# TG O-18:1_18:0_18:1

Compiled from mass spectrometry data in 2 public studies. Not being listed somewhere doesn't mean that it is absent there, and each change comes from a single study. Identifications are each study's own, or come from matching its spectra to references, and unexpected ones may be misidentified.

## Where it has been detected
* whole body (Haemonchus contortus)  1 study
* blood plasma (Rattus norvegicus)  1 study

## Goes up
* after meal vs before meal, control low-fat diet [blood plasma of rats fed a low-fat control diet]: 2.2× (n=10)

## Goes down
* after meal vs before meal, high-fat diet [blood plasma of rats fed a high-fat diet]: 2× (n=10)
* high-fat diet vs low-fat control diet, after meal [blood plasma of rats fed a high-fat diet vs blood plasma of rats fed a low-fat control diet]: 5.2× (n=10)